# PBANKA_1218500 (protein phosphatase inhibitor 2, putative) in Plasmodium berghei

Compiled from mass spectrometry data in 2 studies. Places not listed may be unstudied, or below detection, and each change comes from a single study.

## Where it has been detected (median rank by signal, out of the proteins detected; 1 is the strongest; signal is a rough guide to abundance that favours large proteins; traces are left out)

• zygotes	#630 of 1200 (1 study)

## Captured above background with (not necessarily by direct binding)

• anti-RFP pull-downs from Plasmodium berghei ANKA gametocytes | mCherry-PP1c pull-down vs wild-type control pull-down | 18000× (n=5)
• anti-RFP pull-downs from Plasmodium berghei ANKA schizonts | mCherry-PP1c pull-down vs wild-type control pull-down | 3200× (n=5)